Title: Pseudomonas aeruginosa PA14_21650 (Uncharacterized protein)

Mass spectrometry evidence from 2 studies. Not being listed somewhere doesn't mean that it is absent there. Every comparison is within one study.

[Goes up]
- nutrient-replete growth vs 48 h nitrogen starvation, in Pseudomonas aeruginosa UCBPP-PA14 cells in MOPS minimal medium: 7.3x (n=4)
- 3 h vs 1 h of growth, in Pseudomonas aeruginosa PA14 liquid cultures: 1.9x (n=4)

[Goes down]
- 6 h vs 1 h of growth, in Pseudomonas aeruginosa PA14 liquid cultures: 2.2x (n=4)
- 10 h vs 1 h of growth, in Pseudomonas aeruginosa PA14 liquid cultures: 2.5x (n=4)